## C4B63_4g324 (Aconitate hydratase) in Trypanosoma cruzi

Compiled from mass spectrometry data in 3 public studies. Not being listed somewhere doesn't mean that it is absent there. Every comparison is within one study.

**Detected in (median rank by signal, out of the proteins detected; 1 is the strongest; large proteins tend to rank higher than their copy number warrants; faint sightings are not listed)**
* cultured cells (Trypanosoma cruzi with Rattus norvegicus): #20 of 3100 (1 study)
* cultured cells: #68 of 3200 (1 study)
* trypomastigotes: #130 of 2300 (1 study)

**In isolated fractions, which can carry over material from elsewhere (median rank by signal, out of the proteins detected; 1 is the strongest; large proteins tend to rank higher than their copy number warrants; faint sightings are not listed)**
* cultured cells, soluble fraction: #15 of 2000 (1 study)

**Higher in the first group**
* Trypanosoma cruzi Sylvio X10 metacyclic trypomastigotes purified from culture vs Trypanosoma cruzi Sylvio X10 epimastigotes from axenic culture | metacyclic trypomastigotes vs epimastigotes | 1.9× (n=4)
* Trypanosoma cruzi Sylvio X10 amastigotes purified from infected H9-C2 cardiomyocyte cultures vs Trypanosoma cruzi Sylvio X10 epimastigotes from axenic culture | amastigotes vs epimastigotes | 1.8× (n=4)
* Trypanosoma cruzi Sylvio X10 cell culture-derived trypomastigotes from infected H9-C2 cardiomyocyte cultures vs Trypanosoma cruzi Sylvio X10 epimastigotes from axenic culture | cell-derived trypomastigotes vs epimastigotes | 1.3× (n=4)